Naip1, Baculoviral IAP repeat-containing protein 1a, Mus musculus

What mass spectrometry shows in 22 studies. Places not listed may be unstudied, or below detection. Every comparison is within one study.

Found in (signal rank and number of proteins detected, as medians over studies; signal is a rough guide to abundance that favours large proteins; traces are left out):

- neural progenitor cells | no. 1400 of 6300 (1 study)
- colon epithelial cells | no. 1500 of 6800 (3 studies, 810 to 2200)
- distal colon | no. 1600 of 6000 (1 study)
- ileum | no. 1800 of 6100 (1 study)
- proximal colon | no. 1900 of 5900 (1 study)
- large intestine | no. 2100 of 7300 (1 study)
- stomach | no. 2100 of 7100 (1 study)
- bone marrow | no. 2200 of 6200 (1 study)
- jejunum | no. 2500 of 7600 (2 studies, 1700 to 3200)
- gonadal adipose tissue | no. 2400 of 6400 (1 study)
- cecum | no. 2000 of 4200 (1 study)
- colon epithelium (Mus musculus with Citrobacter rodentium) | no. 2500 of 6300 (1 study)
- colon | no. 2500 of 6100 (6 studies, 1800 to 3200)
- intestinal epithelial cells | no. 2900 of 7300 (1 study)
- subcutaneous white adipose tissue | no. 2700 of 6100 (1 study)
- small intestine | no. 2800 of 6000 (2 studies, 2300 to 3200)
- cortical GFP-negative cells | no. 2000 of 3200 (1 study)
- intestine | no. 3400 of 8000 (1 study)
- liver | no. 4300 of 7000 (2 studies, 2800 to 5700)

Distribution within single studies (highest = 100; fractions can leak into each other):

- brain 100, lung 25, kidney 18, large intestine 16, down to heart 6

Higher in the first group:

- differentiated enterocyte-like state (Wnt inhibition with IWP-2) vs crypt-like state (Wnt stimulation with CHIR99021), in mini-gut organoids grown from mouse Lgr5+ intestinal stem cells in Matrigel: 15x (n=3)
- differentiated (Wnt inhibition, IWP-2) vs crypt-like (Wnt stimulation, CHIR99021), in mini-gut organoids grown in Matrigel from mouse Lgr5+ intestinal stem cells: 15x (n=3)

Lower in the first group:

- wild-type C. rodentium-attached cells (6 dpi) vs uninfected, in EpCAM+ colonic epithelial cells sorted from distal colon of C57BL/6 mice: 2x (n=3)
- CRM12 C. rodentium-attached cells (6 dpi) vs uninfected, in EpCAM+ colonic epithelial cells sorted from distal colon of C57BL/6 mice: 2.1x (n=3)